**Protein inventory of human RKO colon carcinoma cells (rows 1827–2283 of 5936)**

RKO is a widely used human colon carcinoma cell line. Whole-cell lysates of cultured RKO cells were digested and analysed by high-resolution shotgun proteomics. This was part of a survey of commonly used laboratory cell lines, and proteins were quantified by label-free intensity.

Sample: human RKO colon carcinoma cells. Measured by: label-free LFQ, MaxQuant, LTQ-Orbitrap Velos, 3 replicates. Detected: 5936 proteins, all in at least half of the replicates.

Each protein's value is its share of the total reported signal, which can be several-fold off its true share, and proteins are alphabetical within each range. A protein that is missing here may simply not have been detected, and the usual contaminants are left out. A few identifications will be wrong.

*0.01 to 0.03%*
gene_name	accession	name
ACAP2	Q15057	Arf-GAP with coiled-coil, ANK repeat and PH domain-containing protein 2
ACP1	P24666	Low molecular weight phosphotyrosine protein phosphatase
ADA	P00813	Adenosine deaminase
ADNP	Q9H2P0	Activity-dependent neuroprotector homeobox protein
AIF1L	Q9BQI0	Allograft inflammatory factor 1-like
AIP	O00170	AH receptor-interacting protein
AKAP8	O43823	A-kinase anchor protein 8
AKAP8L	Q9ULX6	A-kinase anchor protein 8-like
AKR7A3	O95154	Aldo-keto reductase family 7 member A3
ANKRD28	O15084	Serine/threonine-protein phosphatase 6 regulatory ankyrin repeat subunit A
AP2A1	O95782	AP-2 complex subunit alpha-1
AP3D1	O14617	AP-3 complex subunit delta-1
APOO	Q9BUR5	MICOS complex subunit MIC26
ARIH2	O95376	E3 ubiquitin-protein ligase ARIH2
ARMC8	Q8IUR7	Armadillo repeat-containing protein 8
ARRB2	P32121	Beta-arrestin-2
ATP1A1	P05023	Sodium/potassium-transporting ATPase subunit alpha-1
ATP2C1	P98194	Calcium-transporting ATPase type 2C member 1
ATP5ME	P56385	ATP synthase F(0) complex subunit e, mitochondrial
ATP6AP1	Q15904	V-type proton ATPase subunit S1
ATP6V0D1	P61421	V-type proton ATPase subunit d 1
AVL9	Q8NBF6	Late secretory pathway protein AVL9 homolog
BTAF1	O14981	TATA-binding protein-associated factor 172
CAPN7	Q9Y6W3	Calpain-7
CARHSP1	Q9Y2V2	Calcium-regulated heat-stable protein 1
CBL	P22681	E3 ubiquitin-protein ligase CBL
CC2D1A	Q6P1N0	Coiled-coil and C2 domain-containing protein 1A
CDC37	Q16543	Hsp90 co-chaperone Cdc37
CEP135	Q66GS9	Centrosomal protein of 135 kDa
CHD1	O14646	Chromodomain-helicase-DNA-binding protein 1
CISD1	Q9NZ45	CDGSH iron-sulfur domain-containing protein 1
CLINT1	Q14677	Clathrin interactor 1
CLPP	Q16740	ATP-dependent Clp protease proteolytic subunit, mitochondrial
CNPY3	Q9BT09	Protein canopy homolog 3
COA1	Q9GZY4	Cytochrome c oxidase assembly factor 1 homolog
COA7	Q96BR5	Cytochrome c oxidase assembly factor 7
COG2	Q14746	Conserved oligomeric Golgi complex subunit 2
COG7	P83436	Conserved oligomeric Golgi complex subunit 7
COMMD9	Q9P000	COMM domain-containing protein 9
CORO1B	Q9BR76	Coronin-1B
COX7A2	P14406	Cytochrome c oxidase subunit 7A2, mitochondrial
COX7A2L	O14548	Cytochrome c oxidase subunit 7A2-like, mitochondrial
CPT2	P23786	Carnitine O-palmitoyltransferase 2, mitochondrial
CUL1	Q13616	Cullin-1
CUL3	Q13618	Cullin-3
CUX1	P39880	Homeobox protein cut-like 1
DAP3	P51398	Small ribosomal subunit protein mS29
DDX20	Q9UHI6	Probable ATP-dependent RNA helicase DDX20
DHX38	Q92620	Pre-mRNA-splicing factor ATP-dependent RNA helicase PRP16
DLC1	Q96QB1	Rho GTPase-activating protein 7
DNAJC2	Q99543	DnaJ homolog subfamily C member 2
ECE2	O60344	Endothelin-converting enzyme 2
EED	O75530	Polycomb protein EED
EIF2B1	Q14232	Translation initiation factor eIF2B subunit alpha
EIF2B3	Q9NR50	Translation initiation factor eIF2B subunit gamma
ELAC2	Q9BQ52	Zinc phosphodiesterase ELAC protein 2
ELMO2	Q96JJ3	Engulfment and cell motility protein 2
EMC8	O43402	ER membrane protein complex subunit 8
EPHX1	P07099	Epoxide hydrolase 1
EPS15L1	Q9UBC2	Epidermal growth factor receptor substrate 15-like 1
ERGIC1	Q969X5	Endoplasmic reticulum-Golgi intermediate compartment protein 1
EXOC2	Q96KP1	Exocyst complex component 2
EXOC8	Q8IYI6	Exocyst complex component 8
FAM3C	Q92520	Protein FAM3C
FAM50A	Q14320	Protein FAM50A
FAM98B	Q52LJ0	Protein FAM98B
FBL	P22087	rRNA 2'-O-methyltransferase fibrillarin
FBXO22	Q8NEZ5	F-box only protein 22
FKBP8	Q14318	Peptidyl-prolyl cis-trans isomerase FKBP8
FLOT2	Q14254	Flotillin-2
FMR1	Q06787	Fragile X messenger ribonucleoprotein 1
GALNS	P34059	N-acetylgalactosamine-6-sulfatase
GALNT6	Q8NCL4	Polypeptide N-acetylgalactosaminyltransferase 6
GDPD1	Q8N9F7	Lysophospholipase D GDPD1
GIGYF2	Q6Y7W6	GRB10-interacting GYF protein 2
GLB1	P16278	Beta-galactosidase
GMPPA	Q96IJ6	Mannose-1-phosphate guanylyltransferase regulatory subunit alpha
GOLGA3	Q08378	Golgin subfamily A member 3
GSS	P48637	Glutathione synthetase
GTPBP1	O00178	GTP-binding protein 1
GTPBP10	A4D1E9	GTP-binding protein 10
GTPBP3	Q969Y2	5-taurinomethyluridine-[tRNA] synthase subunit GTPB3, mitochondrial
GUF1	Q8N442	Translation factor GUF1, mitochondrial
HELZ	P42694	Probable helicase with zinc finger domain
HERC2	O95714	E3 ubiquitin-protein ligase HERC2
HKDC1	Q2TB90	Hexokinase HKDC1
HMOX1	P09601	Heme oxygenase 1
HSD17B7	P56937	3-keto-steroid reductase/17-beta-hydroxysteroid dehydrogenase 7
HTATSF1	O43719	17S U2 SnRNP complex component HTATSF1
HTT	P42858	Huntingtin
IDH2	P48735	Isocitrate dehydrogenase [NADP], mitochondrial
IGF2BP3	O00425	Insulin-like growth factor 2 mRNA-binding protein 3
INTS4	Q96HW7	Integrator complex subunit 4
IPO11	Q9UI26	Importin-11
IRF2BP1	Q8IU81	Interferon regulatory factor 2-binding protein 1
ISG20L2	Q9H9L3	Interferon-stimulated 20 kDa exonuclease-like 2
ISOC1	Q96CN7	Isochorismatase domain-containing protein 1
ITPA	Q9BY32	Inosine triphosphate pyrophosphatase
JAGN1	Q8N5M9	Protein jagunal homolog 1
KIF23	Q02241	Kinesin-like protein KIF23
KIFBP	Q96EK5	KIF-binding protein
KLHDC4	Q8TBB5	Kelch domain-containing protein 4
KYAT3	Q6YP21	Kynurenine--oxoglutarate transaminase 3
L2HGDH	Q9H9P8	L-2-hydroxyglutarate dehydrogenase, mitochondrial
LAMTOR1	Q6IAA8	Ragulator complex protein LAMTOR1
LAMTOR5	O43504	Ragulator complex protein LAMTOR5
LANCL2	Q9NS86	LanC-like protein 2
LARP4B	Q92615	La-related protein 4B
LIG4	P49917	DNA ligase 4
LIMA1	Q9UHB6	LIM domain and actin-binding protein 1
LSG1	Q9H089	Large subunit GTPase 1 homolog
MAP2K2	P36507	Dual specificity mitogen-activated protein kinase kinase 2
MAP4K5	Q9Y4K4	Mitogen-activated protein kinase kinase kinase kinase 5
MBNL1	Q9NR56	Muscleblind-like protein 1
MIGA2	Q7L4E1	Mitoguardin 2
MIPEP	Q99797	Mitochondrial intermediate peptidase
MNAT1	P51948	CDK-activating kinase assembly factor MAT1
MRPL37	Q9BZE1	Large ribosomal subunit protein mL37
MRPL49	Q13405	Large ribosomal subunit protein mL49
MRPS18B	Q9Y676	Small ribosomal subunit protein mS40
MRRF	Q96E11	Ribosome-recycling factor, mitochondrial
MSI1	O43347	RNA-binding protein Musashi homolog 1
MYH14	Q7Z406	Myosin-14
MYO6	Q9UM54	Unconventional myosin-VI
NBAS	A2RRP1	NBAS subunit of NRZ tethering complex
NCAPG	Q9BPX3	Condensin complex subunit 3
NDUFAF3	Q9BU61	NADH dehydrogenase [ubiquinone] 1 alpha subcomplex assembly factor 3
NDUFAF4	Q9P032	NADH dehydrogenase [ubiquinone] 1 alpha subcomplex assembly factor 4
NDUFC2	O95298	NADH dehydrogenase [ubiquinone] 1 subunit C2
NELFE	P18615	Negative elongation factor E
NEMP1	O14524	Nuclear envelope integral membrane protein 1
NHLRC2	Q8NBF2	NHL repeat-containing protein 2
NLN	Q9BYT8	Neurolysin, mitochondrial
NMD3	Q96D46	60S ribosomal export protein NMD3
NMT1	P30419	Glycylpeptide N-tetradecanoyltransferase 1
NOP53	Q9NZM5	Ribosome biogenesis protein NOP53
NOP9	Q86U38	Nucleolar protein 9
NUDT15	Q9NV35	Nucleotide triphosphate diphosphatase NUDT15
NUP188	Q5SRE5	Nucleoporin NUP188
NUP37	Q8NFH4	Nucleoporin Nup37
NUP54	Q7Z3B4	Nucleoporin p54
OGFR	Q05BV5	OGFR protein
OSGEP	Q9NPF4	tRNA N6-adenosine threonylcarbamoyltransferase
OXSR1	O95747	Serine/threonine-protein kinase OSR1
PARN	O95453	Poly(A)-specific ribonuclease PARN
PARS2	Q7L3T8	Probable proline--tRNA ligase, mitochondrial
PCID2	Q5JVF3	PCI domain-containing protein 2
PDCD4	Q53EL6	Programmed cell death protein 4
PHF10	Q8WUB8	PHD finger protein 10
PIH1D1	Q9NWS0	PIH1 domain-containing protein 1
PIN1	Q13526	Peptidyl-prolyl cis-trans isomerase NIMA-interacting 1
PKN2	Q16513	Serine/threonine-protein kinase N2
PLGRKT	Q9HBL7	Plasminogen receptor (KT)
PNN	Q9H307	Pinin
POLR3C	Q9BUI4	DNA-directed RNA polymerase III subunit RPC3
PPAN	Q9NQ55	Suppressor of SWI4 1 homolog
PPP1R18	Q6NYC8	Phostensin
PPP1R8	Q12972	Nuclear inhibitor of protein phosphatase 1
PRPF38A	Q8NAV1	Pre-mRNA-splicing factor 38A
PRPF39	Q86UA1	Pre-mRNA-processing factor 39
PSMG4	Q5JS54	Proteasome assembly chaperone 4
PUS1	Q9Y606	Pseudouridylate synthase 1 homolog
PXN	P49023	Paxillin
PYCR1	P32322	Pyrroline-5-carboxylate reductase 1, mitochondrial
PYCR2	Q96C36	Pyrroline-5-carboxylate reductase 2
QRICH1	Q2TAL8	Transcriptional regulator QRICH1
RAB13	P51153	Ras-related protein Rab-13
RAB22A	Q9UL26	Ras-related protein Rab-22A
RAB3IP	Q96QF0	Rab-3A-interacting protein
RABGAP1	Q9Y3P9	Rab GTPase-activating protein 1
RAD21	O60216	Double-strand-break repair protein rad21 homolog
RBBP9	O75884	Serine hydrolase RBBP9
REXO4	Q9GZR2	RNA exonuclease 4
RFC4	P35249	Replication factor C subunit 4
RHOG	P84095	Rho-related GTP-binding protein RhoG
RIF1	Q5UIP0	Telomere-associated protein RIF1
RPL22L1	Q6P5R6	Ribosomal protein eL22-like
RPP30	P78346	Ribonuclease P protein subunit p30
RPS6KA1	Q15418	Ribosomal protein S6 kinase alpha-1
RTF1	Q92541	RNA polymerase-associated protein RTF1 homolog
SCFD1	Q8WVM8	Sec1 family domain-containing protein 1
SEC11C	Q9BY50	Signal peptidase complex catalytic subunit SEC11C
SEC24B	O95487	Protein transport protein Sec24B
SERPINB8	P50452	Serpin B8
SHMT1	P34896	Serine hydroxymethyltransferase, cytosolic
SIRT2	Q8IXJ6	NAD-dependent protein deacetylase sirtuin-2
SKP1	P63208	S-phase kinase-associated protein 1
SLC25A12	O75746	Electrogenic aspartate/glutamate antiporter SLC25A12, mitochondrial
SLC27A2	O14975	Long-chain fatty acid transport protein 2
SMARCB1	Q12824	SWI/SNF-related matrix-associated actin-dependent regulator of chromatin subfamily B member 1
SMC2	O95347	Structural maintenance of chromosomes protein 2
SNRPA	P09012	U1 small nuclear ribonucleoprotein A
SNRPGP15/SNRPG	A8MWD9	Putative small nuclear ribonucleoprotein G-like protein 15
SNX3	O60493	Sorting nexin-3
SNX6	Q9UNH7	Sorting nexin-6
SPATS2	Q86XZ4	Spermatogenesis-associated serine-rich protein 2
SPRY4	Q9C004	Protein sprouty homolog 4
SRPRA	P08240	Signal recognition particle receptor subunit alpha
SRSF7	Q16629	Serine/arginine-rich splicing factor 7
STAM2	O75886	Signal transducing adapter molecule 2
STAT1	P42224	Signal transducer and activator of transcription 1-alpha/beta
STAT5B	P51692	Signal transducer and activator of transcription 5B
STK38L	Q9Y2H1	Serine/threonine-protein kinase 38-like
STK39	Q9UEW8	STE20/SPS1-related proline-alanine-rich protein kinase
SYAP1	Q96A49	Synapse-associated protein 1
SYPL1	Q16563	Synaptophysin-like protein 1
TAGLN2	P37802	Transgelin-2
TBC1D10B	Q4KMP7	TBC1 domain family member 10B
TBCE	Q15813	Tubulin-specific chaperone E
TEX264	Q9Y6I9	Testis-expressed protein 264
THUMPD1	Q9NXG2	THUMP domain-containing protein 1
TIMM13	Q9Y5L4	Mitochondrial import inner membrane translocase subunit Tim13
TIMM23B/TIMM23	Q5SRD1	Mitochondrial import inner membrane translocase subunit Tim23B
TKFC	Q3LXA3	Triokinase/FMN cyclase
TMA16	Q96EY4	Translation machinery-associated protein 16
TMEM214	Q6NUQ4	Transmembrane protein 214
TMLHE	Q9NVH6	Trimethyllysine dioxygenase, mitochondrial
TMX1	Q9H3N1	Thioredoxin-related transmembrane protein 1
TNKS1BP1	Q9C0C2	182 kDa tankyrase-1-binding protein
TP53BP1	Q12888	TP53-binding protein 1
TRMT1L	Q7Z2T5	tRNA (guanine(27)-N(2))-dimethyltransferase
TRMT5	Q32P41	tRNA (guanine(37)-N(1))-methyltransferase
TRNT1	Q96Q11	CCA tRNA nucleotidyltransferase 1, mitochondrial
TST	Q16762	Thiosulfate sulfurtransferase
TTF2	Q9UNY4	Transcription termination factor 2
U2SURP	O15042	U2 snRNP-associated SURP motif-containing protein
UBE2C	O00762	Ubiquitin-conjugating enzyme E2 C
UBE2G1	P62253	Ubiquitin-conjugating enzyme E2 G1
UBE2H	P62256	Ubiquitin-conjugating enzyme E2 H
UBE4A	Q14139	Ubiquitin conjugation factor E4 A
UCK2	Q9BZX2	Uridine-cytidine kinase 2
UCKL1	Q9NWZ5	Uridine-cytidine kinase-like 1
UQCRFS1/UQCRFS1P1	P47985	Cytochrome b-c1 complex subunit Rieske, mitochondrial
URB2	Q14146	Unhealthy ribosome biogenesis protein 2 homolog
USP4	Q13107	Ubiquitin carboxyl-terminal hydrolase 4
VAPA	Q9P0L0	Vesicle-associated membrane protein-associated protein A
VPS11	Q9H270	Vacuolar protein sorting-associated protein 11 homolog
VPS28	Q9UK41	Vacuolar protein sorting-associated protein 28 homolog
VRK1	Q99986	Serine/threonine-protein kinase VRK1
VTA1	Q9NP79	Vacuolar protein sorting-associated protein VTA1 homolog
WASHC4	Q2M389	WASH complex subunit 4
WDHD1	O75717	WD repeat and HMG-box DNA-binding protein 1
WDR37	Q9Y2I8	WD repeat-containing protein 37
WDR5	P61964	WD repeat-containing protein 5
WDR55	Q9H6Y2	WD repeat-containing protein 55
WDR82	Q6UXN9	WD repeat-containing protein 82
WRNIP1	Q96S55	ATPase WRNIP1
XPNPEP3	Q9NQH7	Xaa-Pro aminopeptidase 3
XRN1	Q8IZH2	5'-3' exoribonuclease 1
YKT6	O15498	Synaptobrevin homolog YKT6
YWHAH	Q04917	14-3-3 protein eta
ZC3H7A	Q8IWR0	Zinc finger CCCH domain-containing protein 7A

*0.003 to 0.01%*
gene	protein_id	description
ABCD1	P33897	ATP-binding cassette sub-family D member 1
ABCD3	P28288	ATP-binding cassette sub-family D member 3
ABI1	Q8IZP0	Abl interactor 1
ACBD3	Q9H3P7	Golgi resident protein GCP60
ACOT9	Q9Y305	Acyl-coenzyme A thioesterase 9, mitochondrial
ADPGK	Q9BRR6	ADP-dependent glucokinase
AKAP1	Q92667	A-kinase anchor protein 1, mitochondrial
AP1S1	P61966	AP-1 complex subunit sigma-1A
ARHGEF1	Q92888	Rho guanine nucleotide exchange factor 1
ATG4B	Q9Y4P1	Cysteine protease ATG4B
ATL1	Q8WXF7	Atlastin-1
ATP13A1	Q9HD20	Endoplasmic reticulum transmembrane helix translocase
BAG5	Q9UL15	BAG family molecular chaperone regulator 5
BCS1L	Q9Y276	Mitochondrial chaperone BCS1
BIN1	O00499	Myc box-dependent-interacting protein 1
BPNT2	Q9NX62	Golgi-resident adenosine 3',5'-bisphosphate 3'-phosphatase
BUD23	O43709	18S rRNA (guanine-N(7))-methyltransferase
CASP6	P55212	Caspase-6
CBLB	Q13191	E3 ubiquitin-protein ligase CBL-B
CDC16	Q13042	Cell division cycle protein 16 homolog
CDC40	O60508	Pre-mRNA-processing factor 17
CDK9	P50750	Cyclin-dependent kinase 9
CDKN2AIP	Q9NXV6	CDKN2A-interacting protein
CFAP20	Q9Y6A4	Cilia- and flagella-associated protein 20
CFL2	Q9Y281	Cofilin-2
CHD1L	Q86WJ1	Chromodomain-helicase-DNA-binding protein 1-like
CHERP	Q8IWX8	Calcium homeostasis endoplasmic reticulum protein
CHLSN	Q9BRJ6	Protein cholesin
CIRBP	Q14011	Cold-inducible RNA-binding protein
CLPB	Q9H078	Mitochondrial disaggregase
CLPX	O76031	ATP-dependent clpX-like chaperone, mitochondrial
COMMD4	Q9H0A8	COMM domain-containing protein 4
COQ8A	Q8NI60	Atypical kinase COQ8A, mitochondrial
CSTF2	P33240	Cleavage stimulation factor subunit 2
CYP20A1	Q6UW02	Cytochrome P450 20A1
DCTPP1	Q9H773	dCTP pyrophosphatase 1
DDB2	Q92466	DNA damage-binding protein 2
DDX41	Q9UJV9	Probable ATP-dependent RNA helicase DDX41
DEF6	Q9H4E7	Differentially expressed in FDCP 6 homolog
DHX36	Q9H2U1	ATP-dependent DNA/RNA helicase DHX36
DHX8	Q14562	ATP-dependent RNA helicase DHX8
DICER1	Q9UPY3	Endoribonuclease Dicer
DNAJC11	Q9NVH1	DnaJ homolog subfamily C member 11
DUS2	Q9NX74	tRNA-dihydrouridine(20) synthase [NAD(P)+]-like
DUT	P33316	Deoxyuridine 5'-triphosphate nucleotidohydrolase, mitochondrial
ECI1	P42126	Enoyl-CoA delta isomerase 1, mitochondrial
EIF4E2	B8ZZ50	Putative uncharacterized protein EIF4E2
EMC2	Q15006	ER membrane protein complex subunit 2
EMC7	Q9NPA0	Endoplasmic reticulum membrane protein complex subunit 7
ENOSF1	Q7L5Y1	Mitochondrial enolase superfamily member 1
EPG5	Q9HCE0	Ectopic P granules protein 5 homolog
ERAP1	Q9NZ08	Endoplasmic reticulum aminopeptidase 1
ERCC4	Q92889	DNA repair endonuclease XPF
ERLEC1	Q96DZ1	Endoplasmic reticulum lectin 1
EXOG	Q9Y2C4	Nuclease EXOG, mitochondrial
EXOSC7	Q15024	Exosome complex component RRP42
FAH	P16930	Fumarylacetoacetase
FAM98A	Q8NCA5	Protein FAM98A
FDPS	P14324	Farnesyl pyrophosphate synthase
FKBP9	O95302	Peptidyl-prolyl cis-trans isomerase FKBP9
FOXRED1	Q96CU9	FAD-dependent oxidoreductase domain-containing protein 1
FTH1	P02794	Ferritin heavy chain
FUCA2	Q9BTY2	Plasma alpha-L-fucosidase
GET4	Q7L5D6	Golgi to ER traffic protein 4 homolog
GGCT	O75223	Gamma-glutamylcyclotransferase
GLUL	P15104	Glutamine synthetase
GNE	Q9Y223	Bifunctional UDP-N-acetylglucosamine 2-epimerase/N-acetylmannosamine kinase
GOLGA2	Q08379	Golgin subfamily A member 2
GOLPH3L	Q9H4A5	Golgi phosphoprotein 3-like
GPSM1	Q86YR5	G-protein-signaling modulator 1
GTF2F1	P35269	General transcription factor IIF subunit 1
GTF3C5	Q9Y5Q8	General transcription factor 3C polypeptide 5
HAGH	Q16775	Hydroxyacylglutathione hydrolase, mitochondrial
HARS2	P49590	Histidine--tRNA ligase, mitochondrial
HAT1	O14929	Histone acetyltransferase type B catalytic subunit
HAUS3	Q68CZ6	HAUS augmin-like complex subunit 3
HDHD3	Q9BSH5	Haloacid dehalogenase-like hydrolase domain-containing protein 3
HLA-A	P04439	HLA class I histocompatibility antigen, A alpha chain
HLA-E	P13747	HLA class I histocompatibility antigen, alpha chain E
HMBS	P08397	Porphobilinogen deaminase
HP1BP3	Q5SSJ5	Heterochromatin protein 1-binding protein 3
HSPA12A	O43301	Heat shock 70 kDa protein 12A
IER3IP1	Q9Y5U9	Immediate early response 3-interacting protein 1
INTS8	Q75QN2	Integrator complex subunit 8
KATNB1	Q9BVA0	Katanin p80 WD40 repeat-containing subunit B1
LACTB	P83111	Serine beta-lactamase-like protein LACTB, mitochondrial
LAMTOR2	Q9Y2Q5	Ragulator complex protein LAMTOR2
LASP1	Q14847	LIM and SH3 domain protein 1
LGALSL	Q3ZCW2	Galectin-related protein
LRWD1	Q9UFC0	Leucine-rich repeat and WD repeat-containing protein 1
LTV1	Q96GA3	Protein LTV1 homolog
LUC7L3	O95232	Luc7-like protein 3
MAD2L1	Q13257	Mitotic spindle assembly checkpoint protein MAD2A
MAN2A1	Q16706	Alpha-mannosidase 2
MAP2K4	P45985	Dual specificity mitogen-activated protein kinase kinase 4
MAPK8	P45983	Mitogen-activated protein kinase 8
MBD3	O95983	Methyl-CpG-binding domain protein 3
MED23	Q9ULK4	Mediator of RNA polymerase II transcription subunit 23
METTL1	Q9UBP6	tRNA (guanine-N(7)-)-methyltransferase
MICOS13	Q5XKP0	MICOS complex subunit MIC13
MKI67	P46013	Proliferation marker protein Ki-67
MMUT	P22033	Methylmalonyl-CoA mutase, mitochondrial
MRPL3	P09001	Large ribosomal subunit protein uL3m
MRPL4	Q9BYD3	Large ribosomal subunit protein uL4m
MRPS34	P82930	Small ribosomal subunit protein mS34
MTOR	P42345	Serine/threonine-protein kinase mTOR
MYCBP2	O75592	E3 ubiquitin-protein ligase MYCBP2
MYO9B	Q13459	Unconventional myosin-IXb
NCBP2	P52298	Nuclear cap-binding protein subunit 2
NDUFAF2	Q8N183	NADH dehydrogenase [ubiquinone] 1 alpha subcomplex assembly factor 2
NDUFS8	O00217	NADH dehydrogenase [ubiquinone] iron-sulfur protein 8, mitochondrial
NECTIN2	Q92692	Nectin-2
NEPRO	Q6NW34	Nucleolus and neural progenitor protein
NOL12	Q9UGY1	Nucleolar protein 12
NT5DC3	Q86UY8	5'-nucleotidase domain-containing protein 3
NUDT9	Q9BW91	ADP-ribose pyrophosphatase, mitochondrial
OSTF1	Q92882	Osteoclast-stimulating factor 1
OTUD6B	Q8N6M0	Deubiquitinase OTUD6B
PANK2	Q9BZ23	Pantothenate kinase 2, mitochondrial
PAXX	Q9BUH6	Protein PAXX
PCYOX1L	Q8NBM8	Prenylcysteine oxidase 1-like
PDAP1	Q13442	28 kDa heat- and acid-stable phosphoprotein
PDPR	Q8NCN5	Pyruvate dehydrogenase phosphatase regulatory subunit, mitochondrial
PHF6	Q8IWS0	PHD finger protein 6
PHLDA1	Q8WV24	Pleckstrin homology-like domain family A member 1
PIGS	Q96S52	GPI-anchor transamidase component PIGS
PLEK2	Q9NYT0	Pleckstrin-2
PLIN2	Q99541	Perilipin-2
PNO1	Q9NRX1	RNA-binding protein PNO1
POLRMT	O00411	DNA-directed RNA polymerase, mitochondrial
PPFIBP1	Q86W92	Liprin-beta-1
PPIL1	Q9Y3C6	Peptidyl-prolyl cis-trans isomerase-like 1
PPOX	P50336	Protoporphyrinogen oxidase
PPP1R12A	O14974	Protein phosphatase 1 regulatory subunit 12A
PREB	Q9HCU5	Guanine nucleotide-exchange factor SEC12
PRKAA1	Q13131	5'-AMP-activated protein kinase catalytic subunit alpha-1
PRRC1	Q96M27	Protein PRRC1
PSMG2	Q969U7	Proteasome assembly chaperone 2
PTBP2	Q9UKA9	Polypyrimidine tract-binding protein 2
PURA	Q00577	Transcriptional activator protein Pur-alpha
RAB21	Q9UL25	Ras-related protein Rab-21
RAB3GAP1	Q15042	Rab3 GTPase-activating protein catalytic subunit
RAB6A	P20340	Ras-related protein Rab-6A
RAD51C	O43502	DNA repair protein RAD51 homolog 3
RB1CC1	Q8TDY2	RB1-inducible coiled-coil protein 1
RBM14	Q96PK6	RNA-binding protein 14
RBM27	Q9P2N5	RNA-binding protein 27
RDH11	Q8TC12	Retinol dehydrogenase 11
RIOX2	Q8IUF8	Ribosomal oxygenase 2
RNF20	Q5VTR2	E3 ubiquitin-protein ligase BRE1A
RPF1	Q9H9Y2	Ribosome production factor 1
RPL35A	P18077	Large ribosomal subunit protein eL33
RRBP1	Q9P2E9	Ribosome-binding protein 1
RRP8	O43159	Ribosomal RNA-processing protein 8
RWDD4	Q6NW29	RWD domain-containing protein 4
SAAL1	Q96ER3	Protein SAAL1
SAP30BP	Q9UHR5	SAP30-binding protein
SCYL2	Q6P3W7	SCY1-like protein 2
SDF2L1	Q9HCN8	Stromal cell-derived factor 2-like protein 1
SDF4	Q9BRK5	45 kDa calcium-binding protein
SEL1L	Q9UBV2	Protein sel-1 homolog 1
SENP3	Q9H4L4	Sentrin-specific protease 3
SIPA1L1	O43166	Signal-induced proliferation-associated 1-like protein 1
SLC39A14	Q15043	Metal cation symporter ZIP14
SMAD2	Q15796	Mothers against decapentaplegic homolog 2
SMAP	O00193	Small acidic protein
SMARCC1	Q92922	SWI/SNF complex subunit SMARCC1
SMC5	Q8IY18	Structural maintenance of chromosomes protein 5
SMPD4	Q9NXE4	Sphingomyelin phosphodiesterase 4
SPCS2	Q15005	Signal peptidase complex subunit 2
SQOR	Q9Y6N5	Sulfide:quinone oxidoreductase, mitochondrial
STRN3	Q13033	Striatin-3
SUCLA2	Q9P2R7	Succinate--CoA ligase [ADP-forming] subunit beta, mitochondrial
SUMO1	P63165	Small ubiquitin-related modifier 1
SUZ12	Q15022	Polycomb protein SUZ12
SYMPK	Q92797	Symplekin
SYNE1	Q8NF91	Nesprin-1
SYNE2	Q8WXH0	Nesprin-2
TAF6	P49848	Transcription initiation factor TFIID subunit 6
TBCD	Q9BTW9	Tubulin-specific chaperone D
TBK1	Q9UHD2	Serine/threonine-protein kinase TBK1
TBL2	Q9Y4P3	Transducin beta-like protein 2
THOC1	Q96FV9	THO complex subunit 1
TIMM50	Q3ZCQ8	Mitochondrial import inner membrane translocase subunit TIM50
TM9SF2	Q99805	Transmembrane 9 superfamily member 2
TMEM126A	Q9H061	Transmembrane protein 126A
TMEM70	Q9BUB7	Transmembrane protein 70, mitochondrial
TOP2A	P11388	DNA topoisomerase 2-alpha
TPMT	P51580	Thiopurine S-methyltransferase
TRUB1	Q8WWH5	Pseudouridylate synthase TRUB1
TTC4	O95801	Tetratricopeptide repeat protein 4
TUT7	Q5VYS8	Terminal uridylyltransferase 7
TXLNG	Q9NUQ3	Gamma-taxilin
UBR7	Q8N806	Putative E3 ubiquitin-protein ligase UBR7
UFSP2	Q9NUQ7	Ufm1-specific protease 2
UQCRB	P14927	Cytochrome b-c1 complex subunit 7
VPS26A	O75436	Vacuolar protein sorting-associated protein 26A
WDR18	Q9BV38	WD repeat-containing protein 18
WDR6	Q9NNW5	tRNA (34-2'-O)-methyltransferase regulator WDR6
YBX1	P67809	Y-box-binding protein 1
ZCCHC8	Q6NZY4	Zinc finger CCHC domain-containing protein 8
ZNF280C	Q8ND82	Zinc finger protein 280C
ZNF622	Q969S3	Cytoplasmic 60S subunit biogenesis factor ZNF622
ZNF638	Q14966	Zinc finger protein 638
ZW10	O43264	Centromere/kinetochore protein zw10 homolog